## Proteome of the stromal region adjacent to paraffin-embedded MMTV-PyMT mouse mammary tumors with wild-type fibronectin [1-248 of 3481]

Paraffin-embedded mammary tumors from mice carrying the polyoma middle T oncogene under a mammary-specific promoter were scraped from slides. The stromal region next to each tumor was collected separately from the tumor core and analysed by data-independent mass spectrometry. These mice carry normal fibronectin, an extracellular matrix protein that binds α5β1 integrin and contributes to tumor stiffening.

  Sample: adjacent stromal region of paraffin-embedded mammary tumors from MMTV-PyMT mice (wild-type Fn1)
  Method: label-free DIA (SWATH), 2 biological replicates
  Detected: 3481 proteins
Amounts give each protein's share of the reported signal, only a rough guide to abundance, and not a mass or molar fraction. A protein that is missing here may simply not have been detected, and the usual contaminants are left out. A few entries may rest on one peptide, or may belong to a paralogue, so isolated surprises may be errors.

H2az1/H2ax/H2ac21 (Histone H2A.Z): 80000 ppm; Hbb-b1 (Hemoglobin subunit beta-1): 78000 ppm; H4c1 (Histone H4): 77000 ppm; Tf (Serotransferrin): 45000 ppm; Alb (Albumin): 41000 ppm; H3-5/H3c1/H3c2/… (Histone H3.3C): 37000 ppm; Hba-a1 (Alpha globin 1): 30000 ppm; Hbbt1 (Beta-globin): 29000 ppm; Lcn2 (Neutrophil gelatinase-associated lipocalin): 20000 ppm; Serpina1b/Serpina1d (Alpha-1-antitrypsin 1-2): 18000 ppm; H2ac4/H2ac6/H2ac7/… (Histone H2A type 1-B): 12000 ppm; Actg1/Acta1 (Actin, cytoplasmic 2): 11000 ppm; H2bc9/H2bc4/H2bc26/… (Histone H2B type 1-H): 11000 ppm; H2bc22 (Core Histone H2A/H2B/H3 domain-containing protein): 8700 ppm; Cp (Ceruloplasmin): 5300 ppm.
Eef1a1 (Elongation factor 1-alpha 1): 4900 ppm; H1-4/H1-1 (Histone H1.4): 4500 ppm; Col1a2 (Collagen alpha-2(I) chain): 4400 ppm; Ltf (Lactotransferrin): 4200 ppm; Csn3 (Kappa-casein): 4000 ppm; Vim (Vimentin): 4000 ppm; Clu (Clusterin): 4000 ppm; Col1a1 (Collagen alpha-1(I) chain): 3600 ppm; Eno1 (Alpha-enolase): 3500 ppm; Krt18/Krt19/Krt17 (Keratin, type I cytoskeletal 18): 3400 ppm; Hpx (Hemopexin): 3200 ppm; Ttr (Transthyretin): 3200 ppm; H1-2/H1-3 (Histone H1.2): 3200 ppm; Serpina1d (Alpha-1-antitrypsin 1-4): 3100 ppm; Fabp4 (Fatty acid-binding protein, adipocyte): 2800 ppm.
Prdx4/Prdx1 (Peroxiredoxin-4): 2700 ppm; Pzp (Pregnancy zone protein): 2700 ppm; Sfn/Ywhag/Ywhae/… (14-3-3 protein sigma): 2400 ppm; Fgb (Fibrinogen beta chain): 2300 ppm; Ldha (L-lactate dehydrogenase A chain): 2300 ppm; Rps27a (Ubiquitin-ribosomal protein eS31 fusion protein): 2300 ppm; Gapdh (Glyceraldehyde-3-phosphate dehydrogenase): 2300 ppm; Q9CY06 (Globin domain-containing protein): 2300 ppm; Lrg1 (Leucine-rich HEV glycoprotein): 2200 ppm; Apoa1 (Apolipoprotein A-I): 2100 ppm; Krt8 (Keratin, type II cytoskeletal 8): 2100 ppm; Fgg (Fibrinogen gamma chain): 2100 ppm; Bgn (Biglycan): 2000 ppm; Ppia (Peptidyl-prolyl cis-trans isomerase A): 1900 ppm; Ighg2b (Immunoglobulin heavy constant gamma 2B): 1900 ppm.
Prdx1 (Peroxiredoxin-1): 1900 ppm; Kng1 (Kininogen-1): 1900 ppm; Igkc (Immunoglobulin kappa constant): 1800 ppm; Ces1c/Ces1d (Carboxylesterase 1C): 1800 ppm; Nme1 (Nucleoside diphosphate kinase A): 1600 ppm; C3 (Complement C3): 1600 ppm; Serpina3k (Serine protease inhibitor A3K): 1600 ppm; Hsp90ab1 (Heat shock protein HSP 90-beta): 1600 ppm; Clca3a2 (Chloride channel accessory 3A2): 1600 ppm; Krt19/Krt14/Krt42/… (Keratin, type I cytoskeletal 19): 1600 ppm; Igh (Igh protein): 1500 ppm; Calr (Calreticulin): 1400 ppm; Gc (Vitamin D-binding protein): 1400 ppm; Chi3l1 (Chitinase-3-like protein 1): 1400 ppm; Hspa8 (Heat shock cognate 71 kDa protein): 1400 ppm.
Atp5f1b (ATP synthase F(1) complex catalytic subunit beta, mitochondrial): 1400 ppm; Pfn1 (Profilin-1): 1400 ppm; Lum (Lumican): 1300 ppm; Ctsd (Cathepsin D): 1300 ppm; H1-0 (Histone H1.0): 1300 ppm; Rps18 (Small ribosomal subunit protein uS13): 1200 ppm; Serpina1a (Alpha-1-antitrypsin 1-1): 1200 ppm; Gfap/Krt4/Krt8/… (Glial fibrillary acidic protein): 1100 ppm; S100a6 (Protein S100-A6): 1100 ppm; Ywhag/Ywhaq/Ywhah/… (14-3-3 protein gamma): 1100 ppm; Rps13 (Small ribosomal subunit protein uS15): 1100 ppm; Fga (Fibrinogen alpha chain): 1100 ppm; Tkt (Transketolase): 1100 ppm; P4hb (Protein disulfide-isomerase): 1100 ppm; Ppib (Peptidyl-prolyl cis-trans isomerase B): 1100 ppm.
H2ax/H2ac21 (Histone H2AX): 1100 ppm; Hspa2/Hspa1b/Hspa5/… (Heat shock-related 70 kDa protein 2): 1100 ppm; Rps16 (Small ribosomal subunit protein uS9): 1000 ppm; Atp5f1a (ATP synthase F(1) complex subunit alpha, mitochondrial): 1000 ppm; Rpl27a (Large ribosomal subunit protein uL15): 1000 ppm; Acta1 (Actin, alpha skeletal muscle): 1000 ppm; Hsp90b1 (Endoplasmin): 1000 ppm; Igha (Immunoglobulin heavy constant alpha): 1000 ppm; Hsp90aa1/Hsp90ab1 (Heat shock protein HSP 90-alpha): 1000 ppm; Mdh1 (Malate dehydrogenase, cytoplasmic): 1000 ppm; Prdx2 (Peroxiredoxin-2): 1000 ppm; Ezr/Msn/Rdx (Ezrin): 1000 ppm; Nefm/Vim (Neurofilament medium polypeptide): 990 ppm; Pkm (Pyruvate kinase PKM): 970 ppm; Ca3 (Carbonic anhydrase 3): 960 ppm.
Hspa5 (Endoplasmic reticulum chaperone BiP): 940 ppm; Postn (Periostin): 930 ppm; H1-5 (Histone H1.5): 930 ppm; Anxa5 (Annexin A5): 910 ppm; Tpm3/Tpm1/Tpm2 (Tropomyosin alpha-3 chain): 900 ppm; Tuba4a/Tuba1c (Tubulin alpha-4A chain): 890 ppm; Lgals3bp (Galectin-3-binding protein): 890 ppm; Rab3d/Rab8a/Rab4a/… (Ras-related protein Rab-3D): 880 ppm; Clca3b (Chloride channel accessory 3B): 860 ppm; Nup85 (Nuclear pore complex protein Nup85): 850 ppm; Serpinc1 (Antithrombin-III): 830 ppm; Rps10 (Small ribosomal subunit protein eS10): 820 ppm; Itih4 (Inter alpha-trypsin inhibitor, heavy chain 4): 820 ppm; Ftl1 (Ferritin light chain 1): 800 ppm; Myo9a (Unconventional myosin-IXa): 800 ppm.
Rps11 (Small ribosomal subunit protein uS17): 780 ppm; Ncl (Nucleolin): 780 ppm; Rpl27 (Large ribosomal subunit protein eL27): 770 ppm; Rps26 (Small ribosomal subunit protein eS26): 760 ppm; Rps25 (Small ribosomal subunit protein eS25): 760 ppm; Taldo1 (Transaldolase): 760 ppm; Tubb4b/Tubb5/Tubb2a/… (Tubulin beta-4B chain): 750 ppm; Rps28 (Small ribosomal subunit protein eS28): 750 ppm; Lbp (Lipopolysaccharide-binding protein): 750 ppm; Ran (GTP-binding nuclear protein Ran): 740 ppm; Pdia3 (Protein disulfide-isomerase A3): 740 ppm; Hspe1 (10 kDa heat shock protein, mitochondrial): 730 ppm; Lgals1 (Galectin-1): 730 ppm; Hnrnpc (Heterogeneous nuclear ribonucleoproteins C1/C2): 730 ppm; Tubb1/Tubb4b/Tubb5/… (Tubulin beta-1 chain): 720 ppm.
Aldoa (Fructose-bisphosphate aldolase A): 720 ppm; Rps19 (Small ribosomal subunit protein eS19): 710 ppm; Rps9 (Small ribosomal subunit protein uS4): 700 ppm; Trap1 (Heat shock protein 75 kDa, mitochondrial): 690 ppm; Ywhaz (14-3-3 protein zeta/delta): 690 ppm; Qsox1 (Sulfhydryl oxidase 1): 690 ppm; Rpl26 (Large ribosomal subunit protein uL24): 690 ppm; Pigr (Polymeric immunoglobulin receptor): 690 ppm; Fcgbp (Mucin-2): 680 ppm; Kng2 (Kininogen 2): 680 ppm; Prdx6 (Peroxiredoxin-6): 670 ppm; Hnrnpa2b1 (Heterogeneous nuclear ribonucleoproteins A2/B1): 670 ppm; Anpep (Aminopeptidase N): 670 ppm; Rpl31 (Large ribosomal subunit protein eL31): 660 ppm; Prdx5 (Peroxiredoxin-5, mitochondrial): 640 ppm.
Snrpd3 (Small nuclear ribonucleoprotein Sm D3): 630 ppm; Txn (Thioredoxin): 630 ppm; Rpl22 (Large ribosomal subunit protein eL22): 630 ppm; Prelp (Prolargin): 620 ppm; Tuba1c (Tubulin alpha-1C chain): 610 ppm; Dbi (Acyl-CoA-binding protein): 610 ppm; Thbs1 (Thrombospondin-1): 610 ppm; Slc25a4/Slc25a5 (ADP/ATP translocase 1): 610 ppm; Serpinh1 (Serpin H1): 600 ppm; Rpl7a (Large ribosomal subunit protein eL8): 600 ppm; H2-Q10/H2-K1 (H-2 class I histocompatibility antigen, Q10 alpha chain): 600 ppm; Rpl10a (Large ribosomal subunit protein uL1): 600 ppm; Rpl8 (Large ribosomal subunit protein uL2): 600 ppm; Arhgdia (Rho GDP-dissociation inhibitor 1): 590 ppm; Myh9 (Myosin-9): 590 ppm.
D17H6S56E-5 (Envelope protein): 580 ppm; Igfbp5 (Insulin-like growth factor-binding protein 5): 580 ppm; Rps20 (Small ribosomal subunit protein uS10): 580 ppm; Ahsg (Alpha-2-HS-glycoprotein): 580 ppm; Fn1 (Fibronectin): 570 ppm; Macroh2a2/Macroh2a1 (Core histone macro-H2A.2): 570 ppm; Ywhae (14-3-3 protein epsilon): 560 ppm; Rps4x (Small ribosomal subunit protein eS4): 560 ppm; S100a9 (Protein S100-A9): 560 ppm; Rps15a (Small ribosomal subunit protein uS8): 560 ppm; Srsf2 (Serine/arginine-rich splicing factor 2): 550 ppm; Hnrnpk (Heterogeneous nuclear ribonucleoprotein K): 550 ppm; Rab35 (Ras-related protein Rab-35): 550 ppm; Ighg3 (Immunoglobulin heavy constant gamma 3): 550 ppm; Sod1 (Superoxide dismutase [Cu-Zn]): 550 ppm.
Lgals7 (Galectin): 540 ppm; Eef1d (Elongation factor 1-delta): 540 ppm; Rps3 (Small ribosomal subunit protein uS3): 540 ppm; Sfpq/Nono (Splicing factor, proline- and glutamine-rich): 540 ppm; Rpsa (Small ribosomal subunit protein uS2): 540 ppm; Cfl1/Cfl2 (Cofilin-1): 540 ppm; Arf4/Arf5 (ADP-ribosylation factor 4): 530 ppm; Actn4/Actn1 (Alpha-actinin-4): 530 ppm; Hmgb1 (High mobility group protein B1): 530 ppm; Anxa2 (Annexin A2): 520 ppm; Aldoc (Fructose-bisphosphate aldolase C): 520 ppm; Col6a3 (Collagen, type VI, alpha 3): 520 ppm; Spp1 (Osteopontin): 520 ppm; Rap1a (small monomeric GTPase): 500 ppm; Rps2 (Small ribosomal subunit protein uS5): 500 ppm.
Cotl1 (Coactosin-like protein): 490 ppm; Rpl12 (Large ribosomal subunit protein uL11): 480 ppm; Rpl34 (Large ribosomal subunit protein eL34): 480 ppm; Lmna (Prelamin-A/C): 480 ppm; Srsf3 (Serine/arginine-rich splicing factor 3): 480 ppm; Srsf5/Srsf6/Srsf4 (Serine/arginine-rich splicing factor 5): 480 ppm; Fth1 (Ferritin heavy chain): 470 ppm; Snrpe (Small nuclear ribonucleoprotein E): 470 ppm; Serpina1e (Alpha-1-antitrypsin 1-5): 470 ppm; Myl6 (Myosin light polypeptide 6): 470 ppm; Dcn (Decorin): 470 ppm; Eif5a (Eukaryotic translation initiation factor 5A-1): 460 ppm; Rps3a (Small ribosomal subunit protein eS1): 460 ppm; Iqcf3 (IQ motif containing F3): 460 ppm; Hnrnpab (Heterogeneous nuclear ribonucleoprotein A/B): 460 ppm.
Col12a1 (Collagen alpha-1(XII) chain): 450 ppm; Fau (Ubiquitin-like FUBI-ribosomal protein eS30 fusion protein): 450 ppm; Mdh2 (Malate dehydrogenase, mitochondrial): 450 ppm; Eftud2/Eef2 (116 kDa U5 small nuclear ribonucleoprotein component): 450 ppm; Hspb1 (Heat shock protein beta-1): 450 ppm; Rpl35a (Large ribosomal subunit protein eL33): 440 ppm; Lmnb1/Lmnb2/Lmna (Lamin-B1): 440 ppm; Rps7 (Small ribosomal subunit protein eS7): 440 ppm; Eef2 (Elongation factor 2): 430 ppm; Ahnak (AHNAK nucleoprotein): 410 ppm; Rpl30 (Large ribosomal subunit protein eL30): 410 ppm; Snrpb/Snrpn (Small nuclear ribonucleoprotein-associated protein B): 410 ppm; Hrg (Histidine-rich glycoprotein): 400 ppm; Apoh (Beta-2-glycoprotein 1): 400 ppm; Eif4a2/Eif4a1 (Eukaryotic initiation factor 4A-II): 400 ppm.
Il2rb (Interleukin-2 receptor subunit beta): 400 ppm; Clic1 (Chloride intracellular channel protein 1): 390 ppm; Rpl23a (Large ribosomal subunit protein uL23): 390 ppm; Rps21 (Small ribosomal subunit protein eS21): 390 ppm; Rpl14 (Large ribosomal subunit protein eL14): 390 ppm; Ighm (Immunoglobulin heavy constant mu): 390 ppm; Hnrnpu (Heterogeneous nuclear ribonucleoprotein U): 380 ppm; Hnrnpa3 (Heterogeneous nuclear ribonucleoprotein A3): 380 ppm; Rpl23 (Large ribosomal subunit protein uL14): 380 ppm; Tagln2 (Transgelin-2): 380 ppm; Rac3/Rac1/Rac2 (Ras-related C3 botulinum toxin substrate 3): 380 ppm; Vdac1 (Non-selective voltage-gated ion channel VDAC1): 380 ppm; Rpl6 (Large ribosomal subunit protein eL6): 380 ppm; Ube2n (Ubiquitin-conjugating enzyme E2 N): 380 ppm; Cd14 (Monocyte differentiation antigen CD14): 380 ppm.
A1bg (Alpha-1B-glycoprotein): 380 ppm; Macroh2a1 (Core histone macro-H2A.1): 370 ppm; Rps14 (Small ribosomal subunit protein uS11): 360 ppm; Arf2 (ADP-ribosylation factor 2): 360 ppm; Ctsb (Cathepsin B): 360 ppm; Park7 (Parkinson disease protein 7 homolog): 360 ppm; Tpi1 (Triosephosphate isomerase): 360 ppm; Rpl24 (Large ribosomal subunit protein eL24): 360 ppm; Rpl13 (Large ribosomal subunit protein eL13): 360 ppm; Rps8 (Small ribosomal subunit protein eS8): 360 ppm; Ube2v2 (Ubiquitin-conjugating enzyme E2 variant 2): 360 ppm; Mcpt4 (Mast cell protease 4): 360 ppm; Plg (Plasminogen): 360 ppm; Tubb5 (Tubulin beta-5 chain): 350 ppm; Rab11b (Ras-related protein Rab-11B): 350 ppm.
Myl9 (Myosin regulatory light polypeptide 9): 350 ppm; 4931406C07Rik (RIKEN cDNA 4931406C07 gene): 340 ppm; Col6a2 (Collagen alpha-2(VI) chain): 340 ppm; Thada (tRNA (32-2'-O)-methyltransferase regulator THADA): 340 ppm; C4b (Complement C4-B): 340 ppm; Rps23 (Small ribosomal subunit protein uS12): 340 ppm; Rps6 (Small ribosomal subunit protein eS6): 340 ppm; Eef1b (Elongation factor 1-beta): 330 ppm.

Blood and plasma proteins, including hemoglobin, albumin, serotransferrin, alpha-1-antitrypsin and fibrinogen, are prominent, so much of the signal comes from blood within the stroma. Type I collagen and biglycan represent the fibrillar extracellular matrix. Kappa-casein and adipocyte fatty acid-binding protein point to residual mammary gland and fat tissue in the scraped region.